## CTHT_0070970 (Coronin) in Chaetomium thermophilum

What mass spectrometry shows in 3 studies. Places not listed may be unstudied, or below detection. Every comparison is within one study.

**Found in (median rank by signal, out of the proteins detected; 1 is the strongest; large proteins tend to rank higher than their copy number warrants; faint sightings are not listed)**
* mycelium [rank 200 of 3700 (1 study)]
* cultured cells [rank 1600 of 5000 (1 study)]

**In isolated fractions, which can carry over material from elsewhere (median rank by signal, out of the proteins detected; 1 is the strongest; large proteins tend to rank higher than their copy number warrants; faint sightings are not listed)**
* cultured cells, high-molecular-weight SEC fractions [rank 200 of 3000 (1 study)]